RFC1, Replication factor C subunit 1 in Homo sapiens (entries 1 to 235 of 706)

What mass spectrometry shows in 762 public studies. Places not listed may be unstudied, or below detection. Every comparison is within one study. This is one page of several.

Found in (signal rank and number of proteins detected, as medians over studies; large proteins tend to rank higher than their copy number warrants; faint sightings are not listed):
- D283 Med cells  rank 340 of 9600 (1 study)
- OCI-Ly1 cells  rank 330 of 7900 (1 study)
- NALM-6 cells  rank 380 of 8100 (1 study)
- RC-K8 cells  rank 440 of 7800 (1 study)
- HLE-B3 cells  rank 370 of 4600 (1 study)
- T-ALL cells  rank 490 of 7500 (1 study)
- embryoid bodies  rank 530 of 7200 (1 study)
- MOLT-4 cells  rank 530 of 5600 (2 studies, 480 to 580)
- Hep3B2.1-7 cells  rank 600 of 6600 (1 study)
- SEM cells  rank 780 of 8100 (1 study)
- LNCaP AI cells  rank 710 of 6700 (1 study)
- MEL202 R625G-DEG cells  rank 890 of 7900 (1 study)
- SNU-423 cells  rank 910 of 6600 (1 study)
- 293T cells (Homo sapiens with Severe acute respiratory syndrome coronavirus 2)  rank 1000 of 7600 (1 study)
- 293T cells  rank 1000 of 7600 (1 study)
- Huh7 cells (Homo sapiens with MERS coronavirus)  rank 960 of 6900 (1 study)
- KBM-7 cells  rank 1000 of 7500 (1 study)
- embryonic stem cells  rank 1000 of 7200 (5 studies, 660 to 3000)
- Huh7 cells (Homo sapiens with Severe acute respiratory syndrome coronavirus 2)  rank 1100 of 7600 (1 study)
- C-28/I2 cells  rank 770 of 3800 (1 study)
- Flp-In T-REx 293 cells  rank 1200 of 8300 (1 study)
- KYSE-270 cells  rank 1200 of 8300 (1 study)
- cultured breast cell line  rank 1100 of 6900 (1 study)
- BT-20 cells  rank 1200 of 8100 (1 study)
- HK-2 cells (Homo sapiens with Severe acute respiratory syndrome coronavirus 2)  rank 910 of 4300 (1 study)
- SNU-C5 cells (Homo sapiens with Escherichia coli)  rank 1300 of 9100 (1 study)
- K029A cells  rank 1100 of 6600 (1 study)
- ovarian clear cell carcinoma cells  rank 1100 of 6100 (1 study)
- CD34+ hematopoietic stem/progenitor cells  rank 1200 of 7000 (1 study)
- HMC3 cells  rank 1300 of 8100 (2 studies, 1100 to 1500)
- CD4+ T cells  rank 1200 of 7700 (3 studies, 330 to 1800)
- NCI-H660 cells  rank 1400 of 9500 (1 study)
- AC16 cells (Homo sapiens with Severe acute respiratory syndrome coronavirus 2)  rank 970 of 4400 (1 study)
- SNU-C5 cells  rank 1400 of 8000 (1 study)
- OMM2.3 cells  rank 880 of 3300 (1 study)
- U937 cells  rank 1200 of 5400 (6 studies, 310 to 1600)
- PL-21 cells  rank 1200 of 5700 (1 study)
- A549 cells (Homo sapiens with Simian adenovirus Y25 with Severe acute respiratory syndrome coronavirus 2)  rank 1300 of 6400 (1 study)
- ARPE-19 cells  rank 1500 of 8300 (1 study)
- LS180 cells  rank 1800 of 11000 (1 study)
- VL-17A cells  rank 1300 of 6100 (1 study)
- SK-MEL-28 cells  rank 1800 of 11000 (1 study)
- KCNR cells  rank 1600 of 8700 (1 study)
- SCC13 cells  rank 1100 of 4400 (1 study)
- GP2d cells  rank 1400 of 6200 (1 study)
- Ewing sarcoma xenograft tumors (Homo sapiens with Mus musculus)  rank 1300 of 5600 (1 study)
- glioblastoma cells  rank 1500 of 7200 (3 studies, 1200 to 4700)
- mammary xenograft tumor (Homo sapiens with Mus musculus)  rank 1600 of 8100 (1 study)
- NB1 cells  rank 1600 of 8300 (2 studies, 780 to 2400)
- A549 cells (Homo sapiens with Human adenovirus C serotype 5)  rank 1300 of 5600 (1 study)
- LM2 cells  rank 1500 of 7400 (1 study)
- HL-60 cells  rank 1300 of 5500 (4 studies, 1000 to 1700)
- Huh7 cells (Homo sapiens with SARS coronavirus)  rank 1400 of 6500 (1 study)
- PLB-985 cells  rank 1400 of 5900 (1 study)
- 1BR3-hTERT cells  rank 1600 of 7400 (1 study)
- iPSC-derived cardioids  rank 1200 of 4600 (1 study)
- TIG-3 cells  rank 1500 of 6700 (1 study)
- Jurkat cells  rank 1500 of 6300 (16 studies, middle half 1200 to 1800)
- heart left ventricle  rank 990 of 2800 (2 studies, 660 to 1300)
- Ramos cells  rank 1400 of 5500 (4 studies, 580 to 1900)
- NCI-H1568 cells  rank 1600 of 7200 (1 study)
- EOL-1 cells  rank 1400 of 5900 (1 study)
- MAST109 cells  rank 1800 of 8700 (1 study)
- HAP1 cells  rank 1600 of 7100 (10 studies, middle half 900 to 2200)
- Burkitt lymphoma tumor  rank 1300 of 4900 (1 study)
- SU.86.86 cells  rank 1700 of 7900 (1 study)
- stem cell-derived cerebral organoids  rank 1400 of 5600 (1 study)
- fibroblasts (Homo sapiens with Human betaherpesvirus 5)  rank 1600 of 6900 (1 study)
- SUP-T1 cells  rank 1100 of 3100 (1 study)
- SaOS-2 cells  rank 1500 of 5400 (2 studies, 1300 to 1700)
- fibroblasts (Homo sapiens with Murine respirovirus)  rank 1700 of 7300 (1 study)
- Merkel cell carcinoma xenograft tumor (Homo sapiens with Mus musculus)  rank 2100 of 11000 (1 study)
- ML-2 cells  rank 1500 of 5800 (1 study)
- BT-549 cells  rank 1700 of 7200 (2 studies, 1600 to 1900)
- U1 cells (Homo sapiens with Human immunodeficiency virus 1)  rank 1600 of 6400 (1 study)
- SW480 and SW620 cells  rank 1200 of 3700 (1 study)
- PNT1A cells  rank 1500 of 5300 (1 study)
- MCF7 and T47D cells  rank 1800 of 7400 (1 study)
- U2OS cells  rank 1500 of 5400 (17 studies, middle half 1100 to 2300)
- SUM159PT cells  rank 1600 of 6000 (4 studies, 1100 to 2300)
- Calu-3 cells  rank 1800 of 7400 (1 study)
- retinal pigment epithelium  rank 1800 of 7100 (1 study)
- KG-1a cells  rank 1600 of 6000 (1 study)
- T24 cells  rank 1800 of 7700 (2 studies, 1100 to 2600)
- cancer cell lines  rank 1700 of 6900 (2 studies, 1300 to 2200)
- HFFF2 cells (Homo sapiens with Human betaherpesvirus 5)  rank 1700 of 6800 (1 study)
- COR-L24 cells  rank 1900 of 8500 (1 study)
- iPSC-derived neural cells  rank 1900 of 8300 (1 study)
- lymphoblastoid cells  rank 1300 of 3600 (2 studies, 1100 to 1500)
- induced pluripotent stem cells  rank 1800 of 7300 (17 studies, middle half 1500 to 2100)
- MD55A3 cells  rank 1900 of 7700 (1 study)
- placenta barrier model  rank 1800 of 7000 (1 study)
- SKM-1 cells  rank 1700 of 6000 (1 study)
- HT-1080 cells  rank 2000 of 8200 (3 studies, 1000 to 2600)
- MDA-MB-231-LM2 cells  rank 1600 of 5600 (1 study)
- ERα-CALUX cells  rank 1500 of 4700 (1 study)
- Ishikawa cells  rank 1600 of 5400 (2 studies, 670 to 2500)
- MDA-MB-468 cells  rank 1700 of 6200 (4 studies, 1500 to 2200)
- A673 cells  rank 1700 of 5900 (2 studies, 1400 to 1900)
- glioma stem cells  rank 1800 of 7000 (3 studies, 1500 to 2300)
- Kasumi-1 cells  rank 1500 of 4500 (3 studies, 1400 to 1600)
- LX-2 cells  rank 1900 of 7300 (2 studies, 690 to 3100)
- Patu-T cells  rank 1200 of 2800 (1 study)
- SW620 cells  rank 1800 of 6800 (3 studies, 1800 to 2800)
- Mono-Mac-6 cells  rank 1700 of 6000 (1 study)
- SET-2 cells  rank 1700 of 5900 (1 study)
- VCaP cells  rank 1900 of 7100 (1 study)
- OVCAR-8 cells  rank 1800 of 6300 (2 studies, 1200 to 2400)
- OCI-AML2 cells  rank 1600 of 5200 (2 studies)
- N/TERT-1 keratinocytes  rank 1900 of 6900 (1 study)
- cervical squamous cell carcinoma cells  rank 1800 of 6300 (1 study)
- pancreatic cancer cells  rank 1700 of 5900 (2 studies, 950 to 2500)
- HaCaT cells (Homo sapiens with Human alphaherpesvirus 1)  rank 1700 of 5800 (1 study)
- foreskin fibroblasts  rank 1900 of 7200 (1 study)
- Caco-2 cells  rank 1700 of 5700 (4 studies, 1300 to 1900)
- gastric cancer cell lines  rank 2000 of 7500 (1 study)
- naive pluripotent stem cells  rank 1500 of 4300 (1 study)
- JJN-3 cells  rank 2100 of 8400 (1 study)
- intestinal epithelial cell monolayers  rank 1700 of 5500 (1 study)
- OCI cells  rank 1200 of 2900 (1 study)
- HCT116 cells  rank 1800 of 5800 (27 studies, middle half 1500 to 2200)
- PEER cells  rank 1400 of 3400 (1 study)
- 451Lu cells  rank 1500 of 4000 (1 study)
- NCI-H929 cells  rank 2200 of 8500 (1 study)
- SD-1 cells  rank 1800 of 5700 (1 study)
- iPSC-derived neuronal cells  rank 2100 of 7600 (1 study)
- NB4 cells  rank 1700 of 4900 (2 studies, 1300 to 2100)
- GSC456 glioblastoma stem cells  rank 2000 of 7000 (1 study)
- SH-SY5Y cells  rank 2100 of 7500 (12 studies, middle half 1400 to 2800)
- SK-N-BE(2) cells (Homo sapiens with Human alphaherpesvirus 3)  rank 1800 of 5600 (1 study)
- urothelial cells (Homo sapiens with BK polyomavirus)  rank 2100 of 7500 (1 study)
- TEX cells  rank 2000 of 6800 (1 study)
- SK-N-BE(2) cells  rank 1900 of 6600 (2 studies, 1600 to 2300)
- HEL92.1.7 cells  rank 1800 of 5800 (1 study)
- iPS cells  rank 1500 of 3800 (4 studies, 1300 to 2800)
- Caco-2 cells (Homo sapiens with Severe acute respiratory syndrome coronavirus 2)  rank 1700 of 5100 (4 studies, 1000 to 1900)
- MM6 cells  rank 1900 of 5900 (1 study)
- H1299 cells  rank 1900 of 5900 (2 studies, 1700 to 2000)
- JeKo-1 cells  rank 1800 of 5500 (1 study)
- SIG-M5 cells  rank 1900 of 5800 (1 study)
- OCI-AML5 cells  rank 1900 of 5900 (1 study)
- luminal progenitor cells  rank 1900 of 5800 (1 study)
- Calu-3 cells (Homo sapiens with Severe acute respiratory syndrome coronavirus 2)  rank 2100 of 7400 (2 studies, 2000 to 2200)
- KM12 cells  rank 1800 of 5500 (2 studies, 1600 to 2000)
- MOLM-13 cells  rank 1900 of 5800 (3 studies, 1900 to 2200)
- osteosarcoma cells  rank 2100 of 7100 (1 study)
- HEK293 cells  rank 2000 of 6600 (39 studies, middle half 1500 to 2500)
- 22Rv1 cells  rank 1800 of 5200 (7 studies, 990 to 2800)
- Expi293F cells  rank 1400 of 3400 (1 study)
- 1321N1 cells  rank 2600 of 11000 (1 study)
- HFFF-TERT fibroblasts (Homo sapiens with Vaccinia virus)  rank 2100 of 6900 (2 studies, 1300 to 2900)
- giant cell tumor of bone cells  rank 2100 of 7000 (1 study)
- renal proximal tubular epithelial cells (Homo sapiens with BK polyomavirus)  rank 2200 of 7500 (1 study)
- neural progenitor cells  rank 2100 of 7300 (3 studies, 1800 to 2300)
- urothelial cells  rank 2200 of 7500 (1 study)
- P12-ICHIKAWA cells  rank 1500 of 3300 (1 study)
- BE(2)-C cells  rank 1900 of 5400 (2 studies, 770 to 3000)
- blood  rank 1500 of 3400 (1 study)
- SW480 cells  rank 2100 of 6900 (7 studies, 1400 to 3500)
- HFFF-TERT fibroblasts  rank 2100 of 6900 (2 studies, 1300 to 3000)
- RKO cells  rank 2000 of 5900 (7 studies, 530 to 2500)
- ME-1 cells  rank 2000 of 5800 (1 study)
- PeTa cells  rank 1600 of 3700 (1 study)
- neural stem cells  rank 2400 of 8400 (2 studies, 2200 to 2500)
- AML cells  rank 2000 of 5700 (3 studies, 1500 to 2800)
- cultured cancer cells  rank 2400 of 8300 (1 study)
- KG-1 cells  rank 2000 of 6000 (1 study)
- A549-hACE2 cells (Homo sapiens with Severe acute respiratory syndrome coronavirus 2)  rank 2100 of 6700 (1 study)
- MM.1S cells  rank 2000 of 5600 (6 studies, 780 to 4000)
- RS4;11 cells  rank 2000 of 5800 (1 study)
- HPB-ALL cells  rank 1500 of 3200 (1 study)
- A549-hACE2 cells  rank 2200 of 6700 (1 study)
- LNCaP cells  rank 2100 of 6100 (6 studies, 1700 to 3200)
- HEK293T cells  rank 2000 of 5500 (42 studies, middle half 1500 to 2400)
- THP-1 cells  rank 2100 of 5900 (12 studies, middle half 1400 to 2300)
- peripheral blood AML blasts  rank 2000 of 5500 (1 study)
- AC16 cells  rank 2100 of 6500 (2 studies, 1600 to 2700)
- renal proximal tubular epithelial cells  rank 2300 of 7500 (1 study)
- brain microvascular endothelial cells  rank 2200 of 6300 (2 studies, 1100 to 3200)
- HSC-6 cells  rank 1500 of 3200 (1 study)
- HEK293A cells  rank 1800 of 4400 (1 study)
- fibroblasts  rank 2300 of 7300 (3 studies, 1700 to 2800)
- T47D cells  rank 2100 of 5700 (4 studies, 1500 to 2500)
- HD-MB03 cells  rank 1800 of 4300 (2 studies, 1400 to 2200)
- lung  rank 2700 of 9800 (2 studies, 1700 to 3800)
- prostate cancer cells  rank 2300 of 7100 (3 studies, 990 to 2600)
- MOLT-16 cells  rank 1600 of 3400 (1 study)
- OCI-AML3 cells  rank 2000 of 5200 (2 studies, 1700 to 2300)
- tumor  rank 2200 of 6200 (1 study)
- SQ20B cells  rank 1600 of 3200 (1 study)
- CHME3 cells  rank 1700 of 3800 (1 study)
- peripheral blood leukemia cells  rank 2100 of 5600 (3 studies, 2000 to 2300)
- T-REx-293 cells  rank 2400 of 7100 (2 studies, 2200 to 2500)
- A549 cells (Homo sapiens with Influenza A virus)  rank 2600 of 8600 (3 studies, 580 to 4900)
- Mast97 cells  rank 2600 of 8700 (1 study)
- CCRF-CEM cells  rank 1700 of 3600 (1 study)
- iPSC-derived cardiac cells  rank 2300 of 6800 (1 study)
- OE33 cells  rank 1900 of 4600 (2 studies)
- acute myeloid leukemia cells  rank 1800 of 4300 (1 study)
- U251 cells  rank 2300 of 6600 (2 studies, 1400 to 3200)
- prostate tumor orthograft (Homo sapiens with Mus musculus)  rank 1500 of 3000 (1 study)
- MO3.13 cells  rank 1400 of 2400 (2 studies, 1000 to 1800)
- 92-1 cells  rank 1500 of 2900 (1 study)
- glioblastoma stem cells  rank 1500 of 2900 (2 studies, 1500 to 1600)
- tumor pericytes  rank 2200 of 5600 (1 study)
- HT-29 cells  rank 2500 of 7500 (5 studies, 380 to 2900)
- HepG2 cells  rank 2300 of 6200 (19 studies, middle half 2100 to 2800)
- LS1034 cells  rank 2600 of 7900 (1 study)
- HMy2.C1R cells  rank 2600 of 7700 (1 study)
- mesenchymal stem cells  rank 2400 of 6900 (2 studies, 2400 to 2500)
- UT-7 cells  rank 2200 of 5900 (1 study)
- A375 cells  rank 2200 of 5800 (9 studies, middle half 1300 to 2800)
- WM239A cells  rank 2500 of 7200 (1 study)
- DLD-1 cells  rank 2200 of 5600 (6 studies, 1600 to 3800)
- colon  rank 2200 of 5600 (2 studies, 1600 to 2800)
- 143B cells  rank 2000 of 4500 (1 study)
- SK-MEL-147 cells  rank 2700 of 8000 (1 study)
- NCI-H23 cells  rank 2300 of 6100 (2 studies, 2200 to 2500)
- U-87 MG cells  rank 2700 of 7900 (2 studies, 2400 to 2900)
- iPSC-derived neurons  rank 2600 of 7500 (4 studies, 1800 to 4900)
- metastatic pancreatic ductal adenocarcinoma tumor  rank 2500 of 7000 (1 study)
- NCI-H1975 cells  rank 2700 of 7900 (1 study)
- HBEC3-KT cells  rank 2100 of 4600 (1 study)
- HEK293T cells (Homo sapiens with Severe acute respiratory syndrome coronavirus 2)  rank 2200 of 5200 (1 study)
- A549 cells  rank 2500 of 6500 (21 studies, middle half 1700 to 3000)
- urothelial tumoroids  rank 1900 of 3800 (1 study)
- OECM-1 cells  rank 2500 of 6700 (1 study)
- CD8+ CAR-T cells  rank 2400 of 6400 (1 study)
- HFFF-TERT fibroblasts (Homo sapiens with Human betaherpesvirus 5)  rank 2600 of 7000 (2 studies, 1800 to 3300)
- HFFF2 cells  rank 2500 of 6700 (1 study)
- WaGa cells (Homo sapiens with Merkel cell polyomavirus)  rank 2000 of 4200 (1 study)
- DAOY cells  rank 2400 of 5900 (2 studies, 1700 to 3100)
- MKL-1 cells (Homo sapiens with Merkel cell polyomavirus)  rank 1900 of 3900 (1 study)
- MDA-MB-231 cells  rank 2300 of 5600 (23 studies, middle half 1500 to 2600)
- RD cells  rank 2700 of 7700 (2 studies, 2500 to 2900)